== PME18 (Pectinesterase/pectinesterase inhibitor 18) in Arabidopsis thaliana ==

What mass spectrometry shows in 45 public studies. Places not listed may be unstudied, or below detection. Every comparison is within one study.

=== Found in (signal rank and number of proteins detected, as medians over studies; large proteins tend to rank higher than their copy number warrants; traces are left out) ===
• root | no. 280 of 4800 (7 studies, 35 to 470)
• cultured cells | no. 480 of 3500 (3 studies, 14 to 990)
• whole plant | no. 690 of 4500 (4 studies, 600 to 2800)
• seedling | no. 820 of 3900 (18 studies, middle half 600 to 1200)
• seedling (Arabidopsis thaliana with Actinacidiphila bryophytorum) | no. 970 of 2400 (1 study)
• seedling (Arabidopsis thaliana with Actinacidiphila cocklensis) | no. 980 of 2400 (1 study)
• cell suspension culture | no. 1600 of 4800 (1 study)
• leaf | no. 1300 of 3000 (7 studies, 780 to 2000)
• shoot | no. 2600 of 6000 (3 studies, 270 to 3600)
• seed | no. 3300 of 7800 (1 study)
• rosette | no. 2200 of 3100 (2 studies, 1700 to 2600)

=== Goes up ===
• lhy cca1 mutant vs wild type, both at 15 min twilight — rosettes of Arabidopsis thaliana Col-0 plants grown in 12 h light/12 h dark — 3-fold (n=4)
• 90 min twilight vs 0 min twilight in wild type — rosettes of Arabidopsis thaliana Col-0 plants grown in 12 h light/12 h dark — 4.5-fold (n=4)
• 48 h vs 26 h after imbibition — seeds of Arabidopsis thaliana Col-0 — 59-fold (n=3)
• imbibed (48 h) vs after-ripened seeds, monosomal fraction — seeds of Arabidopsis thaliana accession Col-0 — 39-fold (n=3)
• imbibed (48 h) vs freshly harvested seeds, polysomal fraction — seeds of Arabidopsis thaliana accession Col-0 — 14-fold (n=3)
• imbibed (48 h) vs after-ripened seeds, monosomal fraction — seeds of Arabidopsis thaliana accession Cvi-0 — 4.7-fold (n=3)
• proUBQ10::sfGFP-MfnG (OMY-producing) vs wild type — shoots of 14-day-old Arabidopsis thaliana seedlings grown on MS Gelzan plates — 1.9-fold (n=3)
• nitrogen starvation vs control with nitrogen — Arabidopsis thaliana Col-0 plants — 1.9-fold (n=4)
• nitrogen starvation vs control with nitrogen, in atg8 nine-gene mutant — Arabidopsis thaliana plants — 1.6-fold (n=4)

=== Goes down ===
• Cvi-0 vs Col-0, imbibed seeds, monosomal fraction — seeds of Arabidopsis thaliana accession Cvi-0 vs seeds of Arabidopsis thaliana accession Col-0 — 7.4-fold (n=3)
• Cvi-0 vs Col-0, imbibed seeds, polysomal fraction — seeds of Arabidopsis thaliana accession Cvi-0 vs seeds of Arabidopsis thaliana accession Col-0 — 11-fold (n=3)
• 48 h white light vs 0 h (etiolated) — whole seedlings of Arabidopsis thaliana Col-0 grown 3 days in the dark — 2-fold (n=3)
• 72 h white light vs 0 h (etiolated) — whole seedlings of Arabidopsis thaliana Col-0 grown 3 days in the dark — 2-fold (n=3)
• 96 h white light vs 0 h (etiolated) — whole seedlings of Arabidopsis thaliana Col-0 grown 3 days in the dark — 2.3-fold (n=3)
• chs5 mutant vs Col-0 wild type, both mock-inoculated — axenic Arabidopsis thaliana seedlings grown in vitro for 24 days — 2.6-fold (n=3)
• var1-1 mutant vs wild type, under cold stress at 12 °C — whole Arabidopsis thaliana plants — 2.5-fold (n=3)